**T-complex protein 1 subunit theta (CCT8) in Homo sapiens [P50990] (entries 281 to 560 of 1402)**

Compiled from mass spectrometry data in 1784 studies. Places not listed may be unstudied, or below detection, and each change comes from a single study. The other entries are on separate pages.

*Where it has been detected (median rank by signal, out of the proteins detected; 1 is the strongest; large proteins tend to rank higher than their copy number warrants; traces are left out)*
- MKN cells: #76 of 2200 (1 study)
- SUIT-2 cells: #78 of 2300 (2 studies, 58 to 97)
- 92-1 cells: #88 of 2900 (1 study)
- PC-3 cells: #120 of 5200 (9 studies, middle half 82 to 140)
- iPSC-derived podocytes: #95 of 3400 (1 study)
- NIH:OVCAR-3 cells: #120 of 4900 (1 study)
- QBI-293 cells: #140 of 7000 (1 study)
- T cells: #100 of 3700 (7 studies, 17 to 260)
- glioma stem cells: #140 of 7000 (3 studies, 62 to 180)
- iPSC-derived myoblasts: #130 of 5700 (1 study)
- SK-N-SH cells: #96 of 3300 (1 study)
- HFFF-TERT fibroblasts (Homo sapiens with human cytomegalovirus): #130 of 5800 (1 study)
- lentoid bodies: #160 of 8700 (1 study)
- bone marrow mesenchymal stem cells: #110 of 4000 (3 studies, 40 to 300)
- colorectal cancer organoids: #110 of 4600 (4 studies, 45 to 330)
- hematopoietic stem cells: #99 of 3500 (1 study)
- HCCLM3 cells: #130 of 5800 (1 study)
- PNT1A cells: #120 of 5300 (1 study)
- telencephalic organoids: #130 of 5900 (1 study)
- liver sinusoidal endothelial cells: #140 of 6800 (1 study)
- A549 cells (Homo sapiens with Human adenovirus C serotype 5): #130 of 5600 (1 study)
- H1688 cells: #79 of 2200 (1 study)
- SK-N-SH cells (Homo sapiens with Japanese encephalitis virus): #96 of 3200 (1 study)
- cerebral organoids: #120 of 5400 (9 studies, middle half 87 to 140)
- Calu-3 cells: #150 of 7400 (2 studies, 120 to 170)
- brain microvascular endothelial cells: #120 of 4900 (5 studies, 92 to 220)
- prostate cancer organoids: #140 of 7100 (1 study)
- 786-O cells: #69 of 1600 (3 studies, 36 to 120)
- NCI-H2030 cells: #130 of 5600 (2 studies, 87 to 170)
- A549 cells (Homo sapiens with Severe acute respiratory syndrome coronavirus 2): #110 of 4100 (4 studies, 90 to 300)
- skin tumor: #140 of 6500 (1 study)
- A2780 cells: #140 of 6100 (4 studies, 100 to 290)
- low-grade serous ovarian carcinoma cell lines: #130 of 5500 (1 study)
- enteroids: #140 of 6300 (1 study)
- trophectoderm stem cells: #96 of 3000 (1 study)
- ovarian carcinoma: #120 of 4400 (1 study)
- HepAD38 cells: #120 of 4400 (1 study)
- OVSAHO cells: #120 of 5000 (1 study)
- WPMY-1 cells: #99 of 3100 (1 study)
- 2-cell embryo: #140 of 6100 (1 study)
- stem cell-derived cardiomyocyte aggregates: #110 of 4000 (1 study)
- LN-229 cells: #80 of 2000 (2 studies, 63 to 97)
- fibroblasts: #140 of 5700 (6 studies, 90 to 260)
- B-ALL cells: #77 of 1800 (1 study)
- MDA-MB-436 cells: #73 of 1600 (1 study)
- SW48 cells: #100 of 3400 (1 study)
- RPTEC/TERT1 cells: #100 of 3300 (2 studies, 100 to 110)
- bone marrow stromal stem cells: #110 of 3700 (1 study)
- nasal epithelium ALI culture (Homo sapiens with Severe acute respiratory syndrome coronavirus 2): #120 of 4300 (1 study)
- A549 cells (Homo sapiens with Influenza A virus): #150 of 7100 (4 studies, 98 to 270)
- hCMEC/D3 cells: #140 of 5500 (2 studies, 96 to 180)
- BT-549 cells: #140 of 5900 (4 studies, 49 to 310)
- cancer-associated fibroblasts: #150 of 6700 (2 studies, 130 to 170)
- cortical plate: #93 of 2600 (1 study)
- RPMI-8226 cells: #130 of 4900 (3 studies, 54 to 190)
- SU.86.86 cells: #160 of 7900 (1 study)
- Huh7 cells (Homo sapiens with MERS coronavirus): #150 of 6900 (1 study)
- SK-N-SH cells (Homo sapiens with West Nile virus): #100 of 3200 (1 study)
- T24 cells: #120 of 4400 (4 studies, 60 to 260)
- germinal vesicle oocytes: #140 of 6000 (1 study)
- nasal epithelium ALI culture: #120 of 4300 (1 study)
- bone marrow reticulocytes: #78 of 1700 (1 study)
- U-87 MG cells: #130 of 5200 (4 studies, 86 to 360)
- pancreatic ductal adenocarcinoma cells: #71 of 1400 (1 study)
- naive T cells: #140 of 5400 (1 study)
- HPDE cells: #95 of 2500 (1 study)
- mesenchymal stem cells: #130 of 4800 (4 studies, 58 to 290)
- A-498 cells: #140 of 5300 (2 studies, 130 to 150)
- neural stem cell spheroids: #98 of 2600 (1 study)
- H226 cells: #110 of 3100 (1 study)
- PANC-1 cells: #120 of 3800 (10 studies, middle half 100 to 130)
- ACHN cells: #110 of 3400 (1 study)
- naive pluripotent stem cells: #130 of 4300 (1 study)
- NCH82 cells: #98 of 2600 (1 study)
- synovial membrane: #160 of 7000 (1 study)
- Purkinje cells: #110 of 3400 (1 study)
- skin-derived mast cells: #120 of 4100 (1 study)
- activated CD4+ T cells: #110 of 3400 (1 study)
- KM12SM cells: #160 of 6700 (1 study)
- OV81.2 cells: #160 of 7200 (1 study)
- internal thoracic artery endothelial cells: #110 of 3000 (1 study)
- NT2 cells: #150 of 6100 (2 studies, 120 to 180)
- HLE-B3 cells: #130 of 4600 (1 study)
- PeTa cells: #120 of 3700 (1 study)
- SUM159PT cells: #150 of 5600 (6 studies, 49 to 350)
- C-28/I2 cells: #120 of 3800 (1 study)
- THP-1 cells (Homo sapiens with Mycobacterium marinum): #110 of 3100 (1 study)
- SGBS preadipocytes: #100 of 2600 (1 study)
- gingival fibroblasts (Homo sapiens with Human alphaherpesvirus 1): #140 of 5200 (1 study)
- HFE cells: #82 of 1700 (1 study)
- MKN45 cells: #99 of 2400 (1 study)
- T-ALL cells: #140 of 4800 (2 studies, 46 to 230)
- pancreatic β-like cell spheroids: #98 of 2400 (1 study)
- HT-1080 cells: #140 of 5000 (5 studies, 44 to 200)
- astrocytes (Homo sapiens with Severe acute respiratory syndrome coronavirus 2): #150 of 5600 (1 study)
- THP-1 macrophages: #130 of 4000 (10 studies, middle half 70 to 220)
- DKFZ-BT66 cells: #160 of 5700 (1 study)
- MCF10A cells: #120 of 3400 (11 studies, middle half 90 to 260)
- AsPC-1 cells: #130 of 4000 (3 studies, 76 to 150)
- pluripotent stem cell-derived neurons: #130 of 4100 (1 study)
- pericytes (Homo sapiens with Human immunodeficiency virus 1 with Severe acute respiratory syndrome coronavirus 2): #170 of 6500 (1 study)
- triple-negative breast cancer cells: #99 of 2300 (1 study)
- LOUCY cells: #130 of 3600 (1 study)
- MFM223 and MDA-MB-231 cells: #170 of 6900 (1 study)
- trophoblast stem cells: #150 of 5200 (2 studies, 130 to 180)
- BT-20 cells: #160 of 6000 (2 studies, 61 to 260)
- iPSC-derived endothelial cells: #170 of 6700 (1 study)
- MEG-01 cells: #180 of 7300 (2 studies, 48 to 310)
- KM12C cells: #170 of 6800 (1 study)
- iPSC-derived cortical neurons: #160 of 5500 (2 studies, 89 to 220)
- BT-474 cells: #160 of 5800 (4 studies, 54 to 290)
- NUGC cells: #100 of 2200 (1 study)
- pericytes: #170 of 6500 (1 study)
- CD4+CCR6+ T cells: #150 of 5000 (1 study)
- HepG2 cells: #160 of 5700 (22 studies, middle half 91 to 220)
- SQ20B cells: #120 of 3200 (1 study)
- HSB-2 cells: #120 of 3300 (1 study)
- IMR-90 cells: #190 of 7500 (1 study)
- astrocytes: #140 of 4000 (3 studies, 89 to 150)
- K029A cells: #180 of 6600 (1 study)
- LNCaP cells: #150 of 5000 (8 studies, middle half 99 to 180)
- Hs 766T cells: #110 of 2400 (2 studies, 95 to 120)
- limbal epithelial stem cells: #140 of 4100 (1 study)
- meibomian gland carcinoma cells: #130 of 3800 (1 study)
- T47D cells: #140 of 4300 (8 studies, middle half 130 to 160)
- CD4+ CAR-T cells: #160 of 5100 (1 study)
- neural progenitor cells: #140 of 4000 (6 studies, 100 to 220)
- LUHMES cells: #150 of 4700 (2 studies, 120 to 180)
- MDA-MB-231-LM2 cells: #160 of 5600 (1 study)
- OPM-2 cells: #200 of 8100 (1 study)
- imBMEP-A cells: #130 of 3500 (1 study)
- neuroepithelial stem cells: #130 of 3200 (1 study)
- ovarian tumor: #190 of 7300 (3 studies, 170 to 300)
- peripheral blood leukocytes: #140 of 4100 (1 study)
- iPSC-derived midbrain progenitor cells: #180 of 6700 (1 study)
- SW1710 cells: #110 of 2500 (1 study)
- chronic lymphocytic leukemia cells: #140 of 3800 (3 studies, 120 to 230)
- LP-1 cells: #200 of 8100 (1 study)
- bronchial epithelial cells: #140 of 3700 (3 studies, 80 to 200)
- thymus: #120 of 3100 (1 study)
- Huh1 cells: #170 of 5900 (2 studies, 160 to 180)
- HEK293T cells (Homo sapiens with Human immunodeficiency virus 2): #66 of 820 (1 study)
- SCaBER cells: #170 of 5400 (1 study)
- N/TERT-1 keratinocytes: #190 of 6900 (1 study)
- HEK293T cells (Homo sapiens with Severe acute respiratory syndrome coronavirus 2): #170 of 5200 (1 study)
- acute myeloid leukemia cells: #150 of 4300 (1 study)
- honeycomb cyst airway: #140 of 3500 (1 study)
- sperm: #120 of 2600 (9 studies, middle half 95 to 160)
- memory T cells: #170 of 5500 (1 study)
- MUTZ-3 cells: #150 of 4200 (1 study)
- A549 cells (Homo sapiens with Influenza B virus): #170 of 5300 (1 study)
- Panc 10.05 cells: #180 of 5500 (1 study)
- PL45 cells: #120 of 2500 (1 study)
- NCM460 cells: #87 of 1300 (1 study)
- MNT-1 cells: #180 of 5800 (2 studies, 130 to 230)
- SUIT-2.028 cells: #99 of 1700 (1 study)
- cartilage chondrocytes: #130 of 3100 (1 study)
- SiHa cells: #90 of 1400 (1 study)
- Caki-2 cells: #110 of 2100 (2 studies)
- HCC38 cells: #74 of 960 (1 study)
- TIG-3 cells: #200 of 6700 (1 study)
- astrocytes (Homo sapiens with Human immunodeficiency virus 1 with Severe acute respiratory syndrome coronavirus 2): #180 of 5600 (1 study)
- MCF7 cells: #150 of 4100 (38 studies, middle half 130 to 250)
- HEK293T cells (Homo sapiens with Human immunodeficiency virus 1): #68 of 800 (1 study)
- podocytes: #120 of 2700 (2 studies, 97 to 150)
- CD4+ T cells: #170 of 5200 (4 studies, 140 to 690)
- small airway: #120 of 2600 (1 study)
- dental pulp stem cells: #160 of 4400 (1 study)
- HMy2.C1R cells: #220 of 7700 (1 study)
- RCC4 cells: #200 of 6300 (1 study)
- intestinal epithelial cell monolayers: #180 of 5500 (1 study)
- VCaP cells: #200 of 6300 (2 studies, 110 to 280)
- neurons: #190 of 5800 (1 study)
- pericytes (Homo sapiens with Severe acute respiratory syndrome coronavirus 2): #200 of 6500 (1 study)
- organotypic epidermis: #200 of 6700 (1 study)
- myoblasts: #130 of 2700 (2 studies, 100 to 160)
- H4 cells: #180 of 5100 (1 study)
- colon cancer cells: #200 of 6100 (1 study)
- dentate gyrus: #180 of 4900 (1 study)
- KURAMOCHI cells: #180 of 5100 (1 study)
- ChiPS4 cells: #160 of 3900 (1 study)
- vertebra bone marrow: #190 of 5400 (1 study)
- iPSC-derived cardiomyocytes: #170 of 4600 (8 studies, middle half 130 to 220)
- intestinal organoids: #87 of 1200 (2 studies)
- LN-18 cells: #120 of 2300 (1 study)
- HT-29 cells: #210 of 7100 (6 studies, 95 to 1300)
- HPAF-II cells: #130 of 2700 (3 studies, 130 to 140)
- pelvis bone marrow: #190 of 5500 (1 study)
- SF188 cells: #140 of 2800 (1 study)
- RPE1 cells: #140 of 3000 (6 studies, 72 to 360)
- BT40 cells: #180 of 4600 (1 study)
- HCC1937 cells: #160 of 4100 (1 study)
- WI-38 cells: #130 of 2500 (1 study)
- colorectal adenoma: #190 of 5200 (2 studies, 180 to 200)
- induced regulatory T cells: #150 of 3500 (1 study)
- ML-2 cells: #200 of 5800 (1 study)
- fibroblasts (Homo sapiens with Human betaherpesvirus 5): #220 of 6900 (1 study)
- HBLAK cells: #130 of 2400 (1 study)
- MDA-MB-435 cells: #120 of 2000 (1 study)
- NCI-H929 cells: #240 of 8500 (1 study)
- valve interstitial cells: #230 of 7600 (1 study)
- CD3+ T cells: #150 of 3100 (1 study)
- glioblastoma stem cells: #140 of 2900 (2 studies, 78 to 210)
- ABC-1 cells: #150 of 3300 (1 study)
- Caco-2 cells: #180 of 4500 (7 studies, 46 to 340)
- pelvis: #200 of 5400 (1 study)
- JSQ-3 cells: #150 of 3300 (1 study)
- double-positive cells: #200 of 5800 (1 study)
- pancreatic cancer cell lines: #160 of 3500 (1 study)
- HPAC cells: #130 of 2400 (3 studies, 110 to 140)
- skull bone marrow: #180 of 4300 (1 study)
- VM-Cub-1 cells: #130 of 2400 (1 study)
- ARPE-19 cells: #220 of 6600 (2 studies, 150 to 300)
- NCI-H23 cells: #200 of 5400 (2 studies, 87 to 320)
- BeWo b30 cells: #170 of 4000 (1 study)
- 143B cells: #180 of 4500 (1 study)
- skin fibroblasts: #170 of 3900 (10 studies, middle half 130 to 290)
- low-density neutrophils: #160 of 3200 (1 study)
- coronary artery endothelial cells: #170 of 3900 (4 studies, 91 to 280)
- hippocampal graft (Homo sapiens with Mus musculus): #240 of 7600 (1 study)
- Caki-1 cells: #130 of 2200 (3 studies, 86 to 340)
- OE19 cells: #160 of 3200 (1 study)
- vertebra: #210 of 5700 (1 study)
- cortical neurons: #130 of 2200 (1 study)
- liver metastasis: #230 of 7000 (1 study)
- HK-2 cells: #190 of 4600 (2 studies, 120 to 250)
- myoblasts (Homo sapiens with Zika virus): #160 of 3300 (1 study)
- MelJuSo cells: #200 of 5000 (2 studies, 82 to 320)
- HGEK-16 gingival keratinocytes (Homo sapiens with Aggregatibacter aphrophilus): #160 of 3300 (1 study)
- bronchial epithelial cells (Homo sapiens with Severe acute respiratory syndrome-related coronavirus): #210 of 5400 (1 study)
- AGS cells: #200 of 5300 (3 studies, 190 to 330)
- keratinocytes: #180 of 4100 (6 studies, 60 to 280)
- cerebral thrombus: #65 of 530 (1 study)
- AML cells: #220 of 5800 (4 studies, 20 to 340)
- differentiated neurons: #160 of 3200 (1 study)
- CaOV3 cells: #200 of 5000 (1 study)
- 451Lu cells: #180 of 4000 (1 study)
- OVCAR-3 cells: #250 of 7300 (3 studies, 100 to 690)
- bronchial epithelial cells (Homo sapiens with Severe acute respiratory syndrome coronavirus 2): #210 of 5400 (1 study)
- Tig120 fibroblasts: #170 of 3500 (1 study)
- bone marrow stromal cells: #150 of 2800 (2 studies, 140 to 160)
- pancreatic cancer cells: #230 of 6300 (3 studies, 200 to 260)
- iPSC-derived midbrain dopaminergic neurons: #240 of 6800 (2 studies, 110 to 380)
- ACH-3P cells: #150 of 2600 (1 study)
- UPMD2 cells: #170 of 3200 (1 study)
- foreskin fibroblasts: #160 of 3000 (3 studies, 130 to 350)
- regulatory T cells: #160 of 3100 (1 study)
- Hs68 cells: #100 of 1200 (1 study)
- mobilized peripheral blood CD34+ cells: #270 of 8300 (1 study)
- peripheral blood mononuclear cells: #230 of 5900 (5 studies, 74 to 370)
- conventional CD4+ T cells: #160 of 3000 (1 study)
- red blood cells: #66 of 490 (9 studies, middle half 55 to 140)
- proximal tubular epithelial cells: #240 of 6400 (1 study)
- iris: #160 of 2800 (1 study)
- MDA-MB-415 cells: #190 of 4000 (1 study)
- SK-N-BE(2)-C cells: #210 of 4700 (1 study)
- umbilical cord blood: #140 of 2200 (1 study)
- HGEK-16 gingival keratinocytes (Homo sapiens with Aggregatibacter actinomycetemcomitans): #170 of 3300 (1 study)
- peripheral blood leukemia cells: #230 of 5600 (3 studies, 200 to 250)
- HCC827 cells: #200 of 4500 (2 studies, 54 to 350)
- umbilical vein endothelial cells: #200 of 4100 (6 studies, 57 to 250)
- prostate cancer cells: #210 of 4500 (4 studies, 36 to 860)
- oral squamous cell carcinoma tissue: #130 of 1700 (1 study)
- blood platelets: #160 of 2600 (4 studies, 94 to 230)
- HGEK-16 gingival keratinocytes (Homo sapiens with Aggregatibacter aphrophilus with Aggregatibacter actinomycetemcomitans): #180 of 3300 (1 study)
- brain organoids (Homo sapiens with Oropouche virus): #220 of 5200 (1 study)
- BPH1 cells: #120 of 1600 (1 study)
- HSMM-C3 cells: #200 of 4100 (1 study)
- monocytes (Homo sapiens with Zika virus): #170 of 2800 (1 study)
- premotor cortex: #190 of 3700 (1 study)
- OVCAR-8 cells: #240 of 6000 (3 studies, 99 to 360)
- lung adenocarcinoma cells: #240 of 5600 (3 studies, 190 to 890)
- embryo: #110 of 1200 (1 study)
- NCI-H292 cells: #140 of 2000 (1 study)
- liver spheroids: #190 of 3700 (2 studies, 180 to 210)
- leukemic stem/progenitor cells: #280 of 7800 (1 study)
- naive B cells: #180 of 3300 (2 studies, 120 to 250)
- SU-DIPGXIII cells: #160 of 2600 (1 study)
- HMC3 cells: #290 of 8100 (2 studies, 130 to 450)
- HGEK-16 gingival keratinocytes: #180 of 3100 (1 study)